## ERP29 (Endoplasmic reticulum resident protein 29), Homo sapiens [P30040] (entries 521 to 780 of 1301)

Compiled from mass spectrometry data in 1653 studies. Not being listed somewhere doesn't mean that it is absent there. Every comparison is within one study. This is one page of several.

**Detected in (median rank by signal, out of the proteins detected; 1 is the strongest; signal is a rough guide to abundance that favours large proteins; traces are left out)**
- KYSE-270 cells — #800 of 8300 (1 study)
- UPMD2 cells — #500 of 3200 (1 study)
- embryoid bodies — #750 of 7200 (1 study)
- PeTa cells — #540 of 3700 (1 study)
- adipose-derived stem cells — #490 of 3100 (1 study)
- OCI-Ly1 cells — #790 of 7900 (1 study)
- head and neck squamous cell carcinoma tumor — #850 of 9200 (1 study)
- leukocytes — #260 of 880 (1 study)
- BJ-5ta cells — #710 of 6400 (1 study)
- ovarian clear cell carcinoma cells — #700 of 6100 (1 study)
- Ramos cells — #600 of 4500 (5 studies, 340 to 640)
- H9 embryonic stem cells — #600 of 4600 (1 study)
- cancer cell lines — #740 of 6900 (2 studies, 640 to 840)
- paraganglioma — #520 of 3500 (1 study)
- SCC61 cells — #520 of 3300 (1 study)
- AC16 cells (Homo sapiens with Severe acute respiratory syndrome coronavirus 2) — #590 of 4400 (1 study)
- SUIT-2.028 cells — #370 of 1700 (1 study)
- HEK293 cells — #660 of 5400 (53 studies, middle half 440 to 880)
- thoracic aorta — #740 of 6800 (1 study)
- A431/CCKBR cells — #530 of 3500 (1 study)
- lung tumor — #620 of 4700 (5 studies, 180 to 830)
- 293T cells — #660 of 5400 (2 studies, 650 to 670)
- RS4;11 cells — #690 of 5800 (1 study)
- WPMY-1 cells — #500 of 3100 (1 study)
- kidney — #490 of 3000 (9 studies, middle half 440 to 680)
- urothelial tumor cells — #550 of 3700 (1 study)
- kidney cortex — #510 of 3100 (3 studies, 260 to 620)
- T-REx-293 cells — #760 of 7100 (2 studies, 470 to 1100)
- IMR-32 cells — #510 of 3200 (1 study)
- MUTZ-3 cells — #590 of 4200 (1 study)
- myotubes — #460 of 2500 (3 studies, 350 to 600)
- SKM-1 cells — #710 of 6000 (1 study)
- dorsolateral prefrontal cortex — #490 of 2800 (1 study)
- LM3 cells — #670 of 5300 (1 study)
- pancreas — #550 of 3600 (6 studies, 130 to 1600)
- SU-DIPGXIII cells — #470 of 2600 (1 study)
- MOLT-4 cells — #690 of 5600 (2 studies, 530 to 860)
- LS174T cells — #640 of 4700 (2 studies, 580 to 700)
- HEL92.1.7 cells — #710 of 5800 (1 study)
- BJ fibroblasts — #470 of 2500 (1 study)
- SNU-C5 cells — #840 of 8000 (1 study)
- MO3.13 cells — #420 of 2000 (3 studies, 250 to 430)
- endometrial organoids — #300 of 1100 (1 study)
- SNU-C5 cells (Homo sapiens with Escherichia coli) — #900 of 9100 (1 study)
- SU.86.86 cells — #840 of 7900 (1 study)
- H4 cells — #670 of 5100 (1 study)
- carotid atherosclerotic plaque — #520 of 3000 (2 studies, 460 to 580)
- colon — #620 of 4400 (7 studies, 360 to 2000)
- urinary bladder — #520 of 3100 (2 studies, 470 to 580)
- BT40 cells — #650 of 4600 (1 study)
- dental pulp stem cells — #630 of 4400 (1 study)
- breast tumor — #540 of 3200 (9 studies, middle half 470 to 660)
- PL45 cells — #470 of 2500 (1 study)
- substantia nigra — #660 of 4800 (3 studies, 380 to 1100)
- memory T cells — #710 of 5500 (1 study)
- small airway — #490 of 2600 (1 study)
- CD8+ T cell clones — #510 of 2800 (1 study)
- pancreatic stellate cells — #490 of 2600 (2 studies, 430 to 550)
- A549 cells (Homo sapiens with Influenza B virus) — #700 of 5300 (1 study)
- HPNE cells — #670 of 4900 (1 study)
- MDA-MB-436 cells — #390 of 1600 (1 study)
- lymph node — #430 of 2000 (1 study)
- myoblasts (Homo sapiens with Zika virus) — #550 of 3300 (1 study)
- ascending colon — #460 of 2300 (1 study)
- monocyte-derived dendritic cells — #440 of 2100 (1 study)
- kidney stone — #190 of 400 (1 study)
- thyroid gland — #610 of 4000 (3 studies, 250 to 630)
- CD8+ T cells — #470 of 2400 (4 studies, 300 to 550)
- lymphoblastoid cells — #590 of 3600 (2 studies, 490 to 680)
- WaGa cells (Homo sapiens with Merkel cell polyomavirus) — #630 of 4200 (1 study)
- MCF10A cells — #570 of 3400 (11 studies, middle half 510 to 670)
- synovial membrane — #820 of 7000 (1 study)
- thyroid — #430 of 1900 (3 studies, 270 to 1000)
- HPAC cells — #480 of 2400 (3 studies, 340 to 650)
- melanoma tumor — #520 of 2700 (1 study)
- internal thoracic artery endothelial cells — #540 of 3000 (1 study)
- NCI-H838 cells — #560 of 3100 (1 study)
- meningioma — #320 of 1100 (3 studies, 250 to 560)
- NCI-H2030 cells — #750 of 5600 (2 studies, 480 to 1000)
- iris — #530 of 2800 (1 study)
- 1BR3-hTERT cells — #860 of 7400 (1 study)
- Jurkat cells — #760 of 5600 (19 studies, middle half 430 to 920)
- urothelial tumoroids — #620 of 3800 (1 study)
- lung — #560 of 3100 (11 studies, middle half 400 to 600)
- mitral valve — #440 of 1900 (2 studies, 410 to 460)
- HMEC-1 cells — #580 of 3300 (1 study)
- LPS141 cells — #830 of 6600 (1 study)
- skin-derived mast cells — #650 of 4100 (1 study)
- IMR-90 cells — #880 of 7500 (1 study)
- cardiac organoids — #740 of 5200 (2 studies, 610 to 870)
- kidney tubulointerstitium — #840 of 6800 (1 study)
- Huh7 xenograft tumor (Homo sapiens with Mus musculus) — #680 of 4400 (1 study)
- stratum corneum — #610 of 3500 (1 study)
- myoblasts — #530 of 2700 (2 studies, 500 to 570)
- VM-Cub-1 cells — #510 of 2400 (1 study)
- NALM-6 cells — #940 of 8100 (1 study)
- NCI-H292 cells — #470 of 2000 (1 study)
- esophagus — #610 of 3400 (5 studies, 310 to 810)
- HEL cells — #770 of 5500 (1 study)
- Caki-1 cells — #490 of 2200 (3 studies, 210 to 640)
- organotypic epidermis — #860 of 6700 (1 study)
- aortic valve — #650 of 3800 (1 study)
- hippocampal graft (Homo sapiens with Mus musculus) — #920 of 7600 (1 study)
- HFF-1 cells (Homo sapiens with Monkeypox virus) — #580 of 3000 (1 study)
- lung microvascular endothelial cells — #720 of 4600 (1 study)
- H226 cells — #600 of 3100 (1 study)
- colon goblet cells — #880 of 6800 (1 study)
- midbrain organoids — #530 of 2500 (1 study)
- NCM460 cells — #390 of 1300 (1 study)
- A549 cells (Homo sapiens with Severe acute respiratory syndrome coronavirus 2) — #680 of 4100 (4 studies, 570 to 1000)
- adipocytes — #660 of 3700 (2 studies, 630 to 680)
- Ewing sarcoma xenograft tumors (Homo sapiens with Mus musculus) — #800 of 5600 (1 study)
- RT-112 cells — #550 of 2600 (2 studies, 380 to 710)
- HCC38 cells — #340 of 960 (1 study)
- sensorimotor cortex — #620 of 3200 (1 study)
- neural stem cell spheroids — #560 of 2600 (1 study)
- UM-UC-3 cells — #700 of 4100 (2 studies, 620 to 790)
- NCH82 cells — #560 of 2600 (1 study)
- stem cell-derived cardiomyocyte aggregates — #690 of 4000 (1 study)
- medulloblastoma — #960 of 7700 (2 studies, 680 to 1200)
- foreskin fibroblasts — #600 of 3000 (3 studies, 370 to 1100)
- 451Lu cells — #690 of 4000 (1 study)
- LOUCY cells — #660 of 3600 (1 study)
- tonsil — #660 of 3600 (2 studies, 370 to 960)
- SQ20B cells — #630 of 3200 (1 study)
- regulatory T cells — #620 of 3100 (1 study)
- 786-O cells — #480 of 1900 (2 studies, 440 to 520)
- ALL-SIL cells — #640 of 3300 (1 study)
- SK-MEL-147 cells — #990 of 8000 (1 study)
- parietal cortex — #680 of 3700 (1 study)
- sputum — #480 of 1800 (3 studies, 230 to 860)
- Caki-2 cells — #510 of 2100 (2 studies, 250 to 770)
- PANC-1 and stellate cell co-culture — #530 of 2200 (1 study)
- osteosarcoma cells — #950 of 7100 (1 study)
- HFFF2 cells — #920 of 6700 (1 study)
- ovary — #680 of 3600 (2 studies, 620 to 740)
- colon organoids — #660 of 3300 (3 studies, 440 to 1200)
- C-28/I2 cells — #700 of 3800 (1 study)
- NUGC cells — #540 of 2200 (1 study)
- SK-N-BE(2) cells (Homo sapiens with Human alphaherpesvirus 3) — #850 of 5600 (1 study)
- PEER cells — #660 of 3400 (1 study)
- colorectal adenoma — #820 of 5200 (2 studies, 680 to 970)
- breast cell lines — #550 of 2300 (1 study)
- myospheres — #570 of 2500 (1 study)
- osteoblasts — #960 of 7100 (1 study)
- CHME3 cells — #710 of 3800 (1 study)
- sperm — #590 of 2600 (9 studies, middle half 530 to 850)
- activated CD4+ T cells — #680 of 3400 (1 study)
- prostate tumor orthograft (Homo sapiens with Mus musculus) — #630 of 3000 (1 study)
- exocrine pancreas parenchyma — #580 of 2500 (1 study)
- iPSC-derived cortical neurons — #860 of 5500 (2 studies, 420 to 1300)
- coronary artery — #340 of 880 (1 study)
- seminal vesicle — #500 of 1800 (1 study)
- breast — #600 of 2600 (5 studies, 420 to 910)
- liver microtissues — #420 of 1300 (1 study)
- LNCaP-abl cells — #510 of 1900 (1 study)
- SCaBER cells — #860 of 5400 (1 study)
- carotid artery — #550 of 2200 (1 study)
- right atrial appendage — #740 of 3900 (1 study)
- ECRF24 cells — #680 of 3300 (1 study)
- A-498 cells — #870 of 5300 (2 studies, 770 to 970)
- amnion — #540 of 2100 (1 study)
- Patu-T cells — #620 of 2800 (1 study)
- Capan-2 cells — #580 of 2400 (3 studies, 410 to 700)
- alveoli — #440 of 1400 (1 study)
- NBL-S cells — #740 of 3900 (1 study)
- umbilical cord blood — #560 of 2200 (1 study)
- MOLT-16 cells — #690 of 3400 (1 study)
- skull — #780 of 4200 (2 studies, 530 to 1000)
- A549-ACE2 cells — #910 of 5700 (3 studies, 670 to 1300)
- HaCaT cells — #600 of 2500 (9 studies, middle half 510 to 770)
- gingival crevicular fluid — #360 of 880 (1 study)
- RD cells (Homo sapiens with Enterovirus A71) — #620 of 2600 (1 study)
- medulla oblongata — #650 of 2900 (1 study)
- colon submucosa/wall — #670 of 3000 (1 study)
- MD55A3 cells — #1100 of 7700 (1 study)
- naive T cells — #900 of 5400 (1 study)
- melanoma — #1000 of 7300 (3 studies, 160 to 1500)
- conventional CD4+ T cells — #670 of 3000 (1 study)
- tear fluid — #670 of 3000 (5 studies, 320 to 1900)
- ACH-3P cells — #630 of 2600 (1 study)
- SCC13 cells — #810 of 4400 (1 study)
- lung alveoli — #510 of 1700 (1 study)
- mural thrombus — #520 of 1700 (1 study)
- endothelial cells — #640 of 2700 (2 studies, 300 to 970)
- HFE cells — #510 of 1700 (1 study)
- white matter — #750 of 3600 (3 studies, 720 to 1300)
- OSU-CLL cells — #360 of 840 (1 study)
- differentiated SH-SY5Y cells — #450 of 1300 (1 study)
- vertebral bone marrow — #340 of 760 (1 study)
- HCA2 fibroblasts — #550 of 2000 (1 study)
- chorionic villus — #320 of 680 (1 study)
- UT-7 cells — #960 of 5900 (1 study)
- BLM cells — #1100 of 7700 (1 study)
- HSB-2 cells — #720 of 3300 (1 study)
- MDA-MB-231-LM2 cells — #940 of 5600 (1 study)
- NCI-H1975 cells — #930 of 5500 (2 studies, 890 to 980)
- epiretinal membrane — #430 of 1200 (1 study)
- urothelial cells — #1100 of 7500 (1 study)
- urothelial cells (Homo sapiens with BK polyomavirus) — #1100 of 7500 (1 study)
- SUP-T1 cells — #660 of 2700 (2 studies, 480 to 840)
- meibomian gland carcinoma cells — #780 of 3800 (1 study)
- HK-2 cells — #870 of 4600 (2 studies, 140 to 1600)
- CCRF-CEM cells — #770 of 3600 (1 study)
- middle temporal gyrus — #730 of 3200 (1 study)
- infrarenal aorta — #620 of 2300 (1 study)
- N/TERT keratinocytes — #880 of 4700 (1 study)
- occipital cortex — #790 of 3800 (1 study)
- high-grade glioma — #750 of 3500 (2 studies, 720 to 780)
- embryo — #440 of 1200 (1 study)
- maternal-fetal contact region — #450 of 1200 (1 study)
- JSQ-3 cells — #730 of 3300 (1 study)
- NLF cells — #770 of 3600 (1 study)
- saliva — #370 of 820 (7 studies, 280 to 550)
- H292 cells — #530 of 1700 (1 study)
- SGBS preadipocytes — #660 of 2600 (1 study)
- MDA-MB-435 cells — #590 of 2000 (1 study)
- pancreatic tumor stroma — #570 of 1900 (1 study)
- A549-hACE2 cells — #1100 of 6700 (1 study)
- left ventricle — #930 of 5000 (5 studies, 520 to 1400)
- hippocampus — #840 of 4100 (3 studies, 820 to 910)
- fibroblasts (Homo sapiens with Murine respirovirus) — #1100 of 7300 (1 study)
- SK-BR-3 cells — #990 of 5600 (3 studies, 260 to 1600)
- Expi293F cells — #770 of 3400 (1 study)
- lung airway cells — #510 of 1500 (1 study)
- H1688 cells — #620 of 2200 (1 study)
- bronchoalveolar lavage fluid — #580 of 1900 (4 studies, 140 to 670)
- A549-hACE2 cells (Homo sapiens with Severe acute respiratory syndrome coronavirus 2) — #1100 of 6700 (1 study)
- CD3+ T cells — #740 of 3100 (1 study)
- cerebellar cortex — #520 of 1500 (1 study)
- iPSC-derived myoblasts — #1000 of 5700 (1 study)
- subcutaneous adipose tissue — #740 of 3100 (4 studies, 590 to 1300)
- RKO cells — #1000 of 5600 (8 studies, middle half 710 to 1300)
- skeletal muscle myotubes — #790 of 3400 (2 studies, 540 to 1000)
- frontal cortex — #800 of 3500 (6 studies, 580 to 950)
- A549 cells (Homo sapiens with Human adenovirus C serotype 5) — #1000 of 5600 (1 study)
- OE33 cells — #920 of 4600 (2 studies, 810 to 1000)
- decidua — #590 of 1900 (1 study)
- cerebellum — #830 of 3700 (5 studies, 520 to 1700)
- chorionic villi — #460 of 1100 (2 studies, 340 to 590)
- MKN cells — #640 of 2200 (1 study)
- cultured breast cell line — #1100 of 6900 (1 study)
- intermediate monocytes — #880 of 4100 (1 study)
- KARPAS-45 cells — #800 of 3400 (1 study)
- iPSC-derived neural stem cells (Homo sapiens with Zika virus) — #540 of 1500 (1 study)
- medulloblastoma tumor — #1300 of 8300 (1 study)
- temporal lobe — #850 of 3800 (1 study)
- pancreatic ductal adenocarcinoma xenograft (Homo sapiens with Mus musculus) — #740 of 2800 (1 study)
- intestinal organoids — #480 of 1200 (2 studies, 310 to 660)
- amygdala — #580 of 1700 (1 study)
- ocular surface — #560 of 1600 (1 study)
- iPSC-derived neural stem cells (Homo sapiens with Dengue virus) — #550 of 1500 (1 study)
- induced regulatory T cells — #840 of 3500 (1 study)
- QH cells — #850 of 3500 (1 study)
- A549-ACE2 cells (Homo sapiens with Severe acute respiratory syndrome-related coronavirus) — #1100 of 5700 (1 study)
- right atrium — #1000 of 5200 (2 studies)
- duodenum — #520 of 1300 (2 studies, 440 to 610)
- HFFF-TERT fibroblasts (Homo sapiens with human cytomegalovirus) — #1100 of 5800 (1 study)
- HBEC3-KT cells — #980 of 4600 (1 study)
- HFF cells infected with parasites (Toxoplasma gondii with Homo sapiens) — #920 of 4000 (1 study)